## Sult1c2a Sulfotransferase 1C2A in Rattus norvegicus

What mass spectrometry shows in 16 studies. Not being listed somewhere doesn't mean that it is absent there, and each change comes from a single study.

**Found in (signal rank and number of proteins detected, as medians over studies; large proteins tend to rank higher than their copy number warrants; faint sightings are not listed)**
- kidney — rank 100 of 4000 (6 studies, 61 to 350)
- urine — rank 140 of 1900 (1 study)
- kidney tubules — rank 470 of 5900 (1 study)
- glomerulus — rank 1200 of 6200 (1 study)
- liver — rank 890 of 2800 (11 studies, middle half 680 to 1200)
- testis — rank 2100 of 4200 (2 studies, 980 to 3100)

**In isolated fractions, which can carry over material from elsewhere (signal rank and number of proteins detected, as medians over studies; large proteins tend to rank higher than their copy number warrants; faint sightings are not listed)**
- urine, extracellular vesicles — rank 66 of 410 (1 study)
- juxtamedullary renal cortex, depleted of abundant proteins — rank 150 of 1500 (1 study)
- outer renal cortex, depleted of abundant proteins — rank 180 of 1500 (1 study)

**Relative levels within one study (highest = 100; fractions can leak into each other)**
- kidney 100, liver 14, brain 7, testis 5

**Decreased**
- liver of adult male Sprague-Dawley rats fed a standard diet | low-dose disulfiram vs control diet | 2.1× (n=8)
- liver of adult male Sprague-Dawley rats fed a standard diet | high-dose disulfiram vs control diet | 1.5× (n=8)
- liver of rats | ZSF1 obese HFpEF vs WKY control | 1.9× (n=5)

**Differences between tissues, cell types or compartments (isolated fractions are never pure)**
- Rattus norvegicus | brain vs liver | quantified only in liver (n=3)
- Rattus norvegicus | kidney vs liver | 7.6× higher (n=3)
- Rattus norvegicus | tubules vs glomeruli, after ex vivo perifusion | 5.6× higher (n=3)
- Rattus norvegicus | lung vs kidney | quantified only in kidney (n=4)
- Rattus norvegicus | testis vs liver, both fresh frozen | quantified only in liver frozen (n=4)
- Rattus norvegicus | testis vs liver | quantified only in liver (n=3)